Title: Proteins of abundant-protein-depleted aqueous humor from individual human cataract patients (DIA) (1 to 246 of 493)

Aqueous humor was sampled from the anterior chamber of adults during cataract surgery, one sample per patient. Abundant proteins were partly removed with an antibody depletion column, and the remaining proteins were measured by data-independent acquisition mass spectrometry. Aqueous humor contains plasma-derived proteins together with proteins secreted by the surrounding eye tissues.

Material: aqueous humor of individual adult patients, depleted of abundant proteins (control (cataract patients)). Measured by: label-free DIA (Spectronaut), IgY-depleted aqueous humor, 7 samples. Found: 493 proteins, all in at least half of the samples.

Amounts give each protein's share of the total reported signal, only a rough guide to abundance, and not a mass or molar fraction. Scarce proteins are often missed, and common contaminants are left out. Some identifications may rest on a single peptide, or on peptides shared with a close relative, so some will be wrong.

Prostaglandin-H2 D-isomerase (PTGDS): 9.8%; Albumin (ALB): 7.1%; Immunoglobulin heavy constant gamma 2 (IGHG2): 6.2%; Transthyretin (TTR): 5%; Ceruloplasmin (CP): 4.5%; Hemopexin (HPX): 4%; Alpha-1-antitrypsin (SERPINA1): 3.1%; Cystatin-C (CST3): 3%; Immunoglobulin kappa constant (IGKC): 2.4%; Immunoglobulin lambda constant 3 (IGLC3): 2.4%; Alpha-2-macroglobulin (A2M): 2.2%; Protein AMBP (AMBP): 2.1%; Immunoglobulin heavy constant alpha 1 (IGHA1): 1.7%; Lysozyme C (LYZ): 1.6%; Beta-2-glycoprotein 1 (APOH): 1.3%; Pigment epithelium-derived factor (SERPINF1): 1.3%; Alpha-2-HS-glycoprotein (AHSG): 1.3%; Complement C3 (C3): 1.2%.
Inter-alpha-trypsin inhibitor heavy chain H2 (ITIH2): 1.1%; Immunoglobulin heavy constant mu (IGHM): 1%; Osteopontin (SPP1): 1%; Complement C4-A (C4A): 0.97%; Immunoglobulin heavy constant gamma 3 (IGHG3): 0.95%; Serotransferrin (TF): 0.88%; Kininogen-1 (KNG1): 0.86%; Fibrinogen beta chain (FGB): 0.86%; Complement factor B (CFB): 0.85%; Alpha-1-antichymotrypsin (SERPINA3): 0.85%; Plasma protease C1 inhibitor (SERPING1): 0.77%; Fibrinogen gamma chain (FGG): 0.73%; Vitamin D-binding protein (GC): 0.73%; Haptoglobin (HP): 0.69%; Angiotensinogen (AGT): 0.67%; Inter-alpha-trypsin inhibitor heavy chain H1 (ITIH1): 0.63%; Complement component C9 (C9): 0.61%; Vitronectin (VTN): 0.6%.
Apolipoprotein B-100 (APOB): 0.59%; Ribonuclease pancreatic (RNASE1): 0.59%; Insulin-like growth factor-binding protein 7 (IGFBP7): 0.57%; Clusterin (CLU): 0.51%; Antithrombin-III (SERPINC1): 0.49%; Gelsolin (GSN): 0.49%; Alpha-1B-glycoprotein (A1BG): 0.49%; Fibrinogen alpha chain (FGA): 0.46%; Immunoglobulin kappa variable 3D-11 (IGKV3D-11): 0.45%; Immunoglobulin heavy variable 3-9 (IGHV3-9): 0.38%; Leucine-rich alpha-2-glycoprotein (LRG1): 0.36%; Chitinase-3-like protein 1 (CHI3L1): 0.33%; Glutathione peroxidase 3 (GPX3): 0.3%; Insulin-like growth factor-binding protein 6 (IGFBP6): 0.3%; Complement factor I (CFI): 0.29%; Prothrombin (F2): 0.28%; Complement C1q subcomponent subunit C (C1QC): 0.27%; Zinc-alpha-2-glycoprotein (AZGP1): 0.27%.
Inter-alpha-trypsin inhibitor heavy chain H4 (ITIH4): 0.27%; Heparin cofactor 2 (SERPIND1): 0.26%; Apolipoprotein A-I (APOA1): 0.25%; EGF-containing fibulin-like extracellular matrix protein 1 (EFEMP1): 0.25%; Metalloproteinase inhibitor 1 (TIMP1): 0.24%; Fibronectin (FN1): 0.23%; Beta-crystallin B2 (CRYBB2): 0.23%; Alpha-2-antiplasmin (SERPINF2): 0.22%; Histidine-rich glycoprotein (HRG): 0.22%; Apolipoprotein A-II (APOA2): 0.21%; Insulin-like growth factor-binding protein 2 (IGFBP2): 0.21%; Apolipoprotein C-III (APOC3): 0.2%; Complement C1s subcomponent (C1S): 0.19%; Plasminogen (PLG): 0.19%; Apolipoprotein E (APOE): 0.18%; Prosaposin (PSAP): 0.17%; Cathepsin D (CTSD): 0.17%; C4b-binding protein alpha chain (C4BPA): 0.15%.
Immunoglobulin J chain (JCHAIN): 0.15%; Neuroendocrine protein 7B2 (SCG5): 0.15%; Integral membrane protein 2B (ITM2B): 0.15%; Complement C2 (C2): 0.14%; Apolipoprotein(a) (LPA): 0.14%; N-acetylmuramoyl-L-alanine amidase (PGLYRP2): 0.14%; Autotaxin (ENPP2): 0.14%; Amyloid beta precursor like protein 1 (APLP1): 0.14%; Fibulin-1 (FBLN1): 0.13%; CD44 antigen (CD44): 0.13%; Immunoglobulin kappa variable 3D-20 (IGKV3D-20): 0.13%; Immunoglobulin lambda-like polypeptide 5 (IGLL5): 0.12%; ProSAAS (PCSK1N): 0.12%; Beta-2-microglobulin (B2M): 0.12%; Immunoglobulin heavy constant gamma 4 (IGHG4): 0.11%; Complement component C7 (C7): 0.11%; Retinol-binding protein 4 (RBP4): 0.11%; Complement C1r subcomponent (C1R): 0.11%.
Immunoglobulin lambda variable 1-47 (IGLV1-47): 0.1%; Matrix Gla protein (MGP): 0.1%; Latent-transforming growth factor beta-binding protein 2 (LTBP2): 0.1%; Complement C5 (C5): 0.1%; Serum paraoxonase/arylesterase 1 (PON1): 0.1%; Immunoglobulin lambda variable 3-19 (IGLV3-19): 0.1%; Carboxypeptidase N subunit 2 (CPN2): 0.1%; Biotinidase (BTD): 0.099%; Immunoglobulin kappa variable 2-28 (IGKV2-28): 0.096%; Factor VII-activating protease (HABP2): 0.094%; Apolipoprotein A-IV (APOA4): 0.093%; Phosphatidylethanolamine-binding protein 4 (PEBP4): 0.092%; Hemoglobin subunit alpha (HBA1): 0.092%; Tetraspanin-14 (TSPAN14): 0.09%; Immunoglobulin heavy variable 1-69D (IGHV1-69D): 0.089%; Complement factor D (CFD): 0.087%; Insulin-like growth factor-binding protein complex acid labile subunit (IGFALS): 0.087%; Plasma kallikrein (KLKB1): 0.086%.
Complement component C6 (C6): 0.086%; Immunoglobulin kappa variable 4-1 (IGKV4-1): 0.085%; Thyroxine-binding globulin (SERPINA7): 0.085%; Protein YIPF3 (YIPF3): 0.083%; Procathepsin L (CTSL): 0.082%; Immunoglobulin kappa variable 1D-33 (IGKV1D-33): 0.081%; Apolipoprotein C-II (APOC2): 0.081%; Immunoglobulin kappa variable 3-20 (IGKV3-20): 0.081%; Complement C4-B (C4B): 0.079%; Immunoglobulin heavy variable 3-7 (IGHV3-7): 0.079%; Actin, cytoplasmic 1 (ACTB): 0.078%; Tetranectin (CLEC3B): 0.078%; Alpha-1-acid glycoprotein 1 (ORM1): 0.077%; Coagulation factor XII (F12): 0.077%; CD5 antigen-like (CD5L): 0.076%; Interphotoreceptor matrix proteoglycan 2 (IMPG2): 0.075%; Semaphorin-7A (SEMA7A): 0.075%; N-acetylglucosamine-6-sulfatase (GNS): 0.073%.
Coagulation factor IX (F9): 0.073%; Neurosecretory protein VGF (VGF): 0.073%; Chordin-like protein 1 (CHRDL1): 0.072%; Cathepsin B (CTSB): 0.071%; Extracellular matrix protein 1 (ECM1): 0.07%; Secreted frizzled-related protein 3 (FRZB): 0.068%; Angiogenin (ANG): 0.068%; Lumican (LUM): 0.065%; Prosaposin receptor GPR37 (GPR37): 0.065%; Opticin (OPTC): 0.064%; Cartilage acidic protein 1 (CRTAC1): 0.064%; Complement component C8 beta chain (C8B): 0.064%; Immunoglobulin kappa variable 1-6 (IGKV1-6): 0.063%; Basement membrane-specific heparan sulfate proteoglycan core protein (HSPG2): 0.063%; IgGFc-binding protein (FCGBP): 0.063%; Plasma serine protease inhibitor (SERPINA5): 0.062%; Gamma-crystallin D (CRYGD): 0.06%, seen in 5 of 7; Insulin-like growth factor-binding protein 4 (IGFBP4): 0.06%.
Antileukoproteinase (SLPI): 0.059%; Complement component C8 gamma chain (C8G): 0.059%; Complement factor H (CFH): 0.058%; Coagulation factor X (F10): 0.058%; Inter-alpha-trypsin inhibitor heavy chain H3 (ITIH3): 0.058%; Vasorin (VASN): 0.057%; Metalloproteinase inhibitor 2 (TIMP2): 0.056%; Protein FAM3C (FAM3C): 0.056%; Retbindin (RTBDN): 0.056%; Desmoplakin (DSP): 0.055%; Metallothionein-1X (MT1X): 0.055%; CCN family member 2 (CCN2): 0.054%; Desmocollin-2 (DSC2): 0.054%; Kallistatin (SERPINA4): 0.053%; NPC intracellular cholesterol transporter 2 (NPC2): 0.053%; Dickkopf-related protein 3 (DKK3): 0.052%; Insulin-like growth factor 2 (IGF2): 0.052%; Immunoglobulin kappa variable 3D-15 (IGKV3D-15): 0.052%.
Complement component C8 alpha chain (C8A): 0.052%; Protein AKNAD1 (AKNAD1): 0.051%, seen in 4 of 7; Immunoglobulin heavy variable 1-2 (IGHV1-2): 0.051%; Immunoglobulin kappa variable 1-27 (IGKV1-27): 0.051%; Amyloid beta precursor like protein 2 (APLP2): 0.05%; Protein S100-A8 (S100A8): 0.049%, seen in 6 of 7; Follistatin-related protein 1 (FSTL1): 0.049%; Calsyntenin-1 (CLSTN1): 0.049%; Spondin-1 (SPON1): 0.048%; Immunoglobulin heavy variable 3-23 (IGHV3-23): 0.048%; Complement C1q subcomponent subunit A (C1QA): 0.048%; Selenoprotein P (SELENOP): 0.047%; Retinol-binding protein 3 (RBP3): 0.046%; Galectin-3-binding protein (LGALS3BP): 0.046%; Immunoglobulin lambda variable 3-9 (IGLV3-9): 0.046%; Phosphatidylinositol-glycan-specific phospholipase D (GPLD1): 0.045%; Myocilin (MYOC): 0.044%; Gamma-crystallin S (CRYGS): 0.044%.
Pro-FMRFamide-related neuropeptide VF (NPVF): 0.043%, seen in 6 of 7; Procollagen C-endopeptidase enhancer 1 (PCOLCE): 0.041%; Cadherin-related family member 1 (CDHR1): 0.041%; Haptoglobin-related protein (HPR): 0.041%; Submaxillary gland androgen-regulated protein 3B (SMR3B): 0.041%, seen in 6 of 7; Afamin (AFM): 0.041%; Phosphatidylcholine-sterol acyltransferase (LCAT): 0.04%; Apolipoprotein D (APOD): 0.039%; Fibrillin-1 (FBN1): 0.039%; Beta-1,4-glucuronyltransferase 1 (B4GAT1): 0.039%; Neutrophil defensin 1 (DEFA1): 0.038%; CD59 glycoprotein (CD59): 0.038%; Thrombospondin-1 (THBS1): 0.038%; Protein CutA (CUTA): 0.037%; Macrophage migration inhibitory factor (MIF): 0.036%; Glyceraldehyde-3-phosphate dehydrogenase (GAPDH): 0.036%; Immunoglobulin lambda variable 8-61 (IGLV8-61): 0.036%; Scrapie-responsive protein 1 (SCRG1): 0.036%.
Insulin-like growth factor-binding protein 5 (IGFBP5): 0.035%; Sex hormone-binding globulin (SHBG): 0.035%; Peroxiredoxin-1 (PRDX1): 0.035%; E3 ubiquitin-protein ligase TRIM17 (TRIM17): 0.034%; Limbic system-associated membrane protein (LSAMP): 0.034%; Collagen alpha-1(XVIII) chain (COL18A1): 0.034%; Carboxypeptidase B2 (CPB2): 0.034%; Transforming growth factor-beta-induced protein ig-h3 (TGFBI): 0.033%; Cathepsin Z (CTSZ): 0.033%; Carboxypeptidase N catalytic chain (CPN1): 0.033%; Apolipoprotein L1 (APOL1): 0.033%; Probable non-functional immunoglobulin heavy variable 3-35 (IGHV3-35): 0.032%; Vitamin K-dependent protein S (PROS1): 0.032%; 5,6-dihydroxyindole-2-carboxylic acid oxidase (TYRP1): 0.032%; Cadherin-2 (CDH2): 0.032%; Alpha-1-acid glycoprotein 2 (ORM2): 0.032%; Coagulation factor V (F5): 0.031%; Xylosyltransferase 1 (XYLT1): 0.031%.
Retinoic acid receptor responder protein 2 (RARRES2): 0.031%; Triosephosphate isomerase (TPI1): 0.031%; Immunoglobulin kappa variable 6D-21 (IGKV6D-21): 0.03%; Immunoglobulin lambda-like polypeptide 1 (IGLL1): 0.03%, seen in 6 of 7; Beta-crystallin B1 (CRYBB1): 0.03%, seen in 6 of 7; Immunoglobulin heavy variable 3-72 (IGHV3-72): 0.03%; Neutrophil gelatinase-associated lipocalin (LCN2): 0.03%, seen in 6 of 7; Secretogranin-1 (CHGB): 0.03%; Hemoglobin subunit delta (HBD): 0.03%; Junction plakoglobin (JUP): 0.029%; Deoxyribonuclease-2-alpha (DNASE2): 0.029%; Fetuin-B (FETUB): 0.029%; Apolipoprotein F (APOF): 0.028%; PRNP: 0.028%; Dipeptidyl peptidase 2 (DPP7): 0.028%; Serum amyloid P-component (APCS): 0.028%; Corticosteroid-binding globulin (SERPINA6): 0.027%; Phosphoinositide-3-kinase-interacting protein 1 (PIK3IP1): 0.027%.
Pyruvate kinase PKM (PKM): 0.027%; Immunoglobulin heavy variable 4-4 (IGHV4-4): 0.027%; Apolipoprotein M (APOM): 0.027%; Superoxide dismutase [Cu-Zn] (SOD1): 0.026%; Carboxypeptidase E (CPE): 0.026%; Sulfhydryl oxidase 1 (QSOX1): 0.025%; Carboxypeptidase Q (CPQ): 0.025%; Low affinity immunoglobulin gamma Fc region receptor III-A (FCGR3A): 0.024%, seen in 5 of 7; Proline-rich protein 4 (PRR4): 0.024%, seen in 6 of 7; Cell adhesion molecule 2 (CADM2): 0.024%; Extracellular superoxide dismutase [Cu-Zn] (SOD3): 0.023%; Immunoglobulin kappa variable 2-30 (IGKV2-30): 0.023%.

Prostaglandin-H2 D-isomerase leads the list, followed by albumin, immunoglobulin gamma-2 heavy chain and plasma carriers such as transthyretin, ceruloplasmin and hemopexin, with further immunoglobulins, complement and protease inhibitors close behind. Fibrinogen chains are also measurable. Depletion does not remove these proteins completely.